**Ectodermal-neural cortex 1 (Enc1) in Rattus norvegicus**

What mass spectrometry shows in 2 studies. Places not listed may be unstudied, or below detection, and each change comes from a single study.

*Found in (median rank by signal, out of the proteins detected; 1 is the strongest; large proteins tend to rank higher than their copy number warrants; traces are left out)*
INS-1E cells  no. 6900 of 10000 (1 study)

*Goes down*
rat INS-1E insulinoma cells | thapsigargin 200 nM (4 h) vs untreated | 3.3× (n=2)
rat INS-1E insulinoma cells | thapsigargin 200 nM (16 h) vs untreated | 2.4× (n=2)
rat INS-1E insulinoma cells | thapsigargin 200 nM (24 h) vs untreated | 1.7× (n=2)